Large ribosomal subunit protein bL33B (rpmG2) in Staphylococcus aureus

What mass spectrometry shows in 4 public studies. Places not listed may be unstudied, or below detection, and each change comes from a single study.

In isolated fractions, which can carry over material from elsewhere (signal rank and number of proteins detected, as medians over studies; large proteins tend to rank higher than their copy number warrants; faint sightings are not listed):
- cultured cells, culture medium  no. 200 of 1400 (1 study)
- cultured cells, cytoplasm  no. 200 of 730 (1 study)

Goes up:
- growth in milk vs growth on BHI [Staphylococcus aureus JE2 (MRSA) cultures grown on agar]: 1.5x (n=5)
- growth in milk vs growth on bovine serum [Staphylococcus aureus JE2 (MRSA) cultures grown on agar]: 15x (n=5)

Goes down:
- 3.13 µM I16 vs DMSO, exponential phase [Staphylococcus aureus NCTC 8325 cultures in exponential growth phase]: 1.9x (n=3)
- 3.13 µM I16 vs DMSO, stationary phase [Staphylococcus aureus NCTC 8325 cultures in stationary growth phase]: 4.4x (n=3)
- 6 h vs 3 h of growth [secreted proteins from Staphylococcus aureus USA300 LAC cultures grown in TSB]: 2.7x (n=4)
- growth on bovine serum vs growth on BHI [Staphylococcus aureus JE2 (MRSA) cultures grown on agar]: 8.7x (n=5)